Mus musculus Skic2 (Superkiller complex protein 2)

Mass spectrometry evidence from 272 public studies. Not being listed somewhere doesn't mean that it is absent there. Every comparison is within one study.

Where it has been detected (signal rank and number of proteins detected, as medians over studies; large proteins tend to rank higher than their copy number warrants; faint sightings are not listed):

N9 microglia  #820 of 6300 (1 study)
cortical astrocytes  #1000 of 6500 (1 study)
subcutaneous adipose tissue  #1400 of 8700 (1 study)
NSC-34 cells  #1200 of 6300 (1 study)
visceral adipose tissue  #1500 of 8700 (1 study)
gonadal white adipocytes  #1600 of 7600 (1 study)
preosteoclasts  #1400 of 5600 (1 study)
podocytes  #1600 of 7400 (1 study)
MH22a cells  #1500 of 6300 (1 study)
lung fibroblasts  #1600 of 7100 (1 study)
pancreas  #1800 of 7900 (1 study)
BV-2 cells  #1600 of 6000 (3 studies, 1300 to 3100)
blood progenitor cells  #1900 of 8300 (1 study)
ML-1 cells  #1700 of 7000 (1 study)
mini-oocytes  #1700 of 6000 (1 study)
glomeruli  #2100 of 9700 (1 study)
testis  #1900 of 7800 (4 studies, 660 to 3200)
MIN6 cells  #1600 of 5600 (2 studies, 1500 to 1800)
cytotoxic T cells  #1800 of 6600 (5 studies, 1600 to 1900)
activated B cells  #2000 of 7800 (2 studies, 1800 to 2100)
small cell lung cancer cells  #1700 of 5700 (1 study)
embryonic fibroblasts  #1800 of 6500 (12 studies, middle half 1600 to 2600)
full-grown oocytes  #1600 of 4200 (1 study)
lacrimal gland  #930 of 1500 (1 study)
B cells  #2000 of 6800 (2 studies, 860 to 3100)
LM3 cells  #1900 of 5800 (1 study)
skin fibroblasts  #1800 of 5400 (1 study)
primary myoblasts  #1900 of 6000 (1 study)
bEnd.3 cells  #1900 of 5600 (1 study)
bone marrow  #2300 of 7600 (2 studies, 2000 to 2500)
neocortex  #1900 of 5100 (1 study)
thoracic aorta  #2300 of 7900 (1 study)
reticulocytes  #1200 of 2000 (1 study)
CD8+ T cells  #2200 of 6700 (9 studies, middle half 1700 to 2900)
iKras PDAC cells  #1900 of 5100 (1 study)
Hepa 1-6 cells  #2400 of 7800 (1 study)
Paneth cells  #1900 of 4600 (1 study)
Paneth cells (Mus musculus with Salmonella enterica)  #1900 of 4600 (1 study)
fibroblasts  #2200 of 6400 (2 studies, 2000 to 2500)
Th2 cells  #2400 of 7200 (2 studies, 1700 to 3000)
lymph node T cells  #2400 of 7000 (1 study)
embryonic cerebral cortex  #2300 of 6200 (2 studies, 2100 to 2500)
brown adipose tissue  #2200 of 6000 (3 studies, 2100 to 3100)
liver sinusoidal endothelial cells  #2300 of 6500 (1 study)
pluripotent stem cells  #2400 of 7000 (1 study)
NIH-3T3 cells  #2200 of 5500 (4 studies, 1400 to 2400)
thalamus  #2800 of 8800 (1 study)
LLC cells  #2200 of 5500 (1 study)
proximal colon  #2300 of 5900 (1 study)
somites  #2600 of 7500 (1 study)
gastrocnemius muscle  #2100 of 4700 (2 studies, 1400 to 2700)
distal colon  #2400 of 6000 (1 study)
skin  #2300 of 5500 (2 studies, 1400 to 3100)
spinal cord neural stem cells  #2300 of 5400 (1 study)
IMG microglial cells  #2700 of 7700 (2 studies, 2500 to 2900)
immortalized bone marrow-derived macrophages  #2100 of 4800 (2 studies, 1500 to 2800)
anterior presomitic mesoderm  #2700 of 7500 (1 study)
nucleus accumbens  #2300 of 5400 (1 study)
adipose tissue  #2600 of 6500 (1 study)
stomach  #2800 of 7700 (3 studies, 2500 to 3600)
splenic red pulp macrophages  #2600 of 6400 (1 study)
ileum  #2500 of 6100 (1 study)
pancreatic islets  #2500 of 5900 (3 studies, 870 to 2700)
posterior presomitic mesoderm  #2800 of 7400 (1 study)
liver endothelial cells  #2100 of 4100 (1 study)
bone marrow inflammatory monocytes  #2700 of 6700 (1 study)
Th17 cells  #2500 of 6000 (1 study)
forebrain  #2900 of 7600 (1 study)
spleen B cells  #2600 of 5900 (2 studies)
AML cells  #2500 of 5600 (1 study)
large intestine  #2900 of 7300 (1 study)
embryonic stem cells  #2400 of 5100 (12 studies, middle half 2000 to 2900)
oocytes  #2100 of 3900 (2 studies, 990 to 3200)
kidney glomerulus  #3200 of 8800 (1 study)
small intestine  #2600 of 6000 (2 studies, 2500 to 2800)
Ba/F3 cells  #2500 of 5300 (2 studies, 1900 to 3100)
thymus  #3100 of 8000 (1 study)
spleen  #3000 of 7500 (5 studies, 2500 to 4100)
heart left ventricle  #2500 of 5100 (2 studies, 2400 to 2700)
liver  #2700 of 5700 (33 studies, middle half 1900 to 2800)
nucleus pulposus  #2300 of 4300 (1 study)
spleen T cells  #2100 of 3300 (1 study)
hippocampus  #2900 of 6700 (8 studies, middle half 2400 to 3700)
forepaw  #2100 of 3500 (1 study)
striatum  #2900 of 6500 (3 studies, 2600 to 4000)
RAW264.7 cells (Mus musculus with Streptococcus suis)  #1900 of 2800 (1 study)
hippocampal neurons  #3100 of 7300 (2 studies, 2500 to 3600)
osteoclasts  #2100 of 3400 (1 study)
T cells  #3000 of 6800 (2 studies, 2300 to 3700)
kidney  #3000 of 6800 (7 studies, 1800 to 4400)
spinal cord macrophages  #3400 of 8400 (1 study)
spinal cord stem cell cultures  #2600 of 4900 (1 study)
subcutaneous white adipose tissue  #3100 of 7100 (2 studies, 3100 to 3200)
ovary  #3300 of 7900 (1 study)
neuroblastoma tumor  #3400 of 8200 (2 studies, 2400 to 4400)
hepatoma cells  #3500 of 8600 (1 study)
embryo  #2800 of 5700 (1 study)
NCU10K cells  #2200 of 3600 (1 study)
brain  #3000 of 6600 (17 studies, middle half 2600 to 4000)
hepatocytes  #3300 of 7700 (2 studies, 2500 to 4100)
preCFU-E bone marrow progenitors  #2500 of 4400 (1 study)
kidney tubules  #2900 of 6100 (2 studies, 1700 to 4100)
lung  #3100 of 6600 (10 studies, middle half 2400 to 3200)
gastruloids  #2700 of 5000 (1 study)
CD4+ T cells  #3200 of 7100 (6 studies, 2000 to 3800)
gonadal adipose tissue  #3100 of 6400 (1 study)
C2C12 cells  #3000 of 6100 (2 studies, 2600 to 3400)
head  #2900 of 5800 (1 study)
bone marrow monocytes  #2500 of 4100 (1 study)
cerebral cortex  #3200 of 7000 (5 studies, 2500 to 4200)
back skin  #2300 of 3600 (1 study)
muscle  #2300 of 3500 (1 study)
B16 cells  #3000 of 5600 (1 study)
right atrium  #3000 of 5500 (2 studies, 2800 to 3100)
preMegE bone marrow progenitors  #2600 of 4200 (1 study)
midbrain  #2900 of 5100 (1 study)
left atrium  #3000 of 5300 (2 studies, 2900 to 3000)
intestine  #3600 of 7600 (3 studies, 2200 to 4000)
cancer-associated fibroblasts  #3100 of 5500 (1 study)
blood myeloid cells  #3200 of 6000 (1 study)
KPK cells  #2500 of 3700 (1 study)
spermatogonia  #2800 of 4600 (1 study)
heart  #3200 of 5900 (6 studies, 2700 to 4300)
prefrontal cortex  #3400 of 6300 (2 studies, 2900 to 3800)
naive CD8+ T cells  #2900 of 4700 (2 studies, 2600 to 3200)
skeletal muscle  #2900 of 4600 (3 studies, 2100 to 4200)
hematopoietic progenitor cells  #3500 of 6600 (1 study)
T-cell blasts  #2800 of 4100 (1 study)
brain endothelial cells  #3500 of 6400 (2 studies, 3100 to 3800)
Pfa1 cells  #2800 of 4100 (1 study)
cortical neurons  #3700 of 6900 (3 studies, 3100 to 4200)
colon  #3100 of 4800 (5 studies, 1700 to 4300)
right ventricle  #3200 of 5100 (1 study)
kidney medullary cells  #2900 of 4200 (1 study)
retina  #3000 of 4500 (3 studies, 2000 to 3300)
bone marrow neutrophils  #2900 of 4200 (1 study)
cerebellum  #3600 of 6300 (4 studies, 1500 to 3800)
left ventricle  #3200 of 4900 (1 study)
lung adenocarcinoma cells  #3400 of 5500 (1 study)
CGR8 cells  #3600 of 6000 (1 study)
bone marrow-derived macrophages  #3700 of 6200 (3 studies, 1600 to 4000)
microglia  #3900 of 7200 (2 studies, 3300 to 4600)
primary neurons  #4500 of 9200 (1 study)
intestinal epithelial cells  #4100 of 7300 (1 study)
hypothalamus  #4100 of 7100 (3 studies, 3900 to 4600)
peritoneal macrophages  #4100 of 6800 (1 study)
pancreatic cancer cells  #4300 of 7100 (1 study)
cultured microglia  #4400 of 7000 (1 study)
femur  #4200 of 6200 (1 study)
glomerulus  #4900 of 7400 (2 studies, 4400 to 5400)

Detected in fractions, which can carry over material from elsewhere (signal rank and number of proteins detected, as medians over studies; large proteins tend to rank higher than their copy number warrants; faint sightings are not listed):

inferior colliculus, synaptosome-enriched P2 fraction  #87 of 4700 (1 study)
neocortex, polysomes  #220 of 2000 (1 study)
brain endothelial cells, extracellular vesicles  #570 of 4900 (1 study)
J774 macrophages, light membranes  #680 of 3100 (1 study)
neocortex, 80S ribosomes  #590 of 2200 (1 study)
bone marrow, cytoplasm  #2000 of 7300 (1 study)
hippocampus, cytosol  #2100 of 7800 (1 study)
cerebral cortex, cytosol  #2200 of 8200 (1 study)

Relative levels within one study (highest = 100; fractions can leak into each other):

BV-2 cells 100, cultured microglia 28, microglia 25
lung 100, stomach 96, spleen 94, bone marrow 90, down to heart 47
fractions of 4T1 cells: motile vesicles 100, large extracellular vesicles 38, small extracellular vesicles 33, 2800 g pellet 17, down to blebbisomes 14

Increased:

LPS + IL-4 stimulation vs naive, in primary B cells from mouse lymph nodes, activated in culture: 2.2× (n=3)
anti-IgM (40 h) vs naive, in B cells purified from lymph nodes of adult C57BL/6 mice: 1.5× (n=3)
anti-IgM + anti-CD40 (40 h) vs naive, in B cells purified from lymph nodes of adult C57BL/6 mice: 1.7× (n=3)
anti-IgM + anti-CD40 + IL-4 (40 h) vs naive, in B cells purified from lymph nodes of adult C57BL/6 mice: 1.7× (n=3)
anti-IgM + IL-4 (40 h) vs naive, in B cells purified from lymph nodes of adult C57BL/6 mice: 1.8× (n=3)
ethanol vs untreated, in Bbs4 knockout cells, in mouse kidney medullary (KM) cells: 2.4× (n=3)
postnatal day 5 vs day 2, in oocytes isolated from mouse ovaries: 2.2× (n=6)

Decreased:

Acly shRNA knockdown vs control, in mouse C3H10T1/2 cells: 1.8× (n=3)
ZNG1 mutant vs wild type, both with Beng50, in cultured mouse cells with mutant ZNG1 vs cultured mouse cells with wild-type ZNG1: 1.7× (n=4)
CYLD-deficient vs wild-type, day 4 of reprogramming, in mouse embryonic fibroblasts and early iPSC colonies during reprogramming with Yamanaka factors: 1.5× (n=3)
120 h vs 0 h, in mouse embryonic stem cell-derived gastruloids: 1.5× (n=3)
day 21 vs day 7 of osteogenic differentiation, in matrix vesicles isolated from extracellular matrix of MC3T3-E1 mouse osteoblast cultures: 1.5× (n=3)
tirapazamine-resistant subline (kept in 5 µM tirapazamine) vs parental line, in mouse MH22a hepatoma cells: 1.9× (n=3)
P0 vs E17, in neocortex lysate of CD-1 mice: 3.6× (n=3)
E17 vs E15.5, in polysome fraction from neocortex of CD-1 mice: 1.5× (n=3)

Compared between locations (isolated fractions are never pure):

kidney vs liver, ZT4, in Mus musculus nuclear extract: 1.9× lower (n=3)
kidney vs liver, ZT7, in Mus musculus nuclear extract: 1.7× lower (n=3)
left atrium vs left ventricle, in heart tissue of mice: 1.6× higher (n=3)
liver vs brain, in Mus musculus: 1.4× higher (n=2)
lung vs liver, ZT7, in Mus musculus nuclear extract: 1.9× lower (n=3)
pDC vs cDC1, in Mus musculus: 1.9× higher (n=4)
right atrium vs right ventricle, in heart tissue of mice: 1.6× higher (n=3)

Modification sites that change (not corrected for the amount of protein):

S210 phosphorylation (Q6NZR5): human ULK1 re-expression vs vector control, both starved in HBSS, in ULK1/ULK2 double knockout mouse embryonic fibroblasts: 11× higher (n=5)
S212 phosphorylation (Q6NZR5): human ULK1 re-expression vs vector control, both starved in HBSS, in ULK1/ULK2 double knockout mouse embryonic fibroblasts: 11× higher (n=5)
S240 phosphorylation (Q6NZR5): chronic insulin vs untreated, both insulin-stimulated, in mouse 3T3-L1 adipocytes differentiated in culture: 1.9× lower (n=4)
S240 phosphorylation (Q6NZR5): low dose SKF vs vehicle, in striatum of mice: 2.5× lower (n=4)
S242 phosphorylation (Q6NZR5): 72 h of epiblast-like cell induction vs untreated, in mouse embryonic stem cells (E14TG2a) differentiated towards epiblast-like cells: 2.7× higher (n=4)
S242 phosphorylation (Q6NZR5): 4OHT induction of cRAF-ErT2 (2 h) vs non-induced, both with DMSO, in Erk1-knockout, Erk2-null mouse embryonic stem cells expressing analogue-sensitive Erk2 Q103A and inducible cRAF-ErT2: 1.4× higher (n=3)
S253 phosphorylation (Q6NZR5): ruxolitinib and EPO vs EPO alone, wild-type JAK2, in mouse Ba/F3 pro-B cells expressing JAK2: 1.8× lower (n=4)
S766 and/or S768 and/or S772 phosphorylation (Q6NZR5): Ybx1 shRNA knockdown vs non-targeting shRNA, in mouse Ba/F3 pro-B cells expressing JAK2 V617F: quantified only in Ybx1 knockdown (n=4)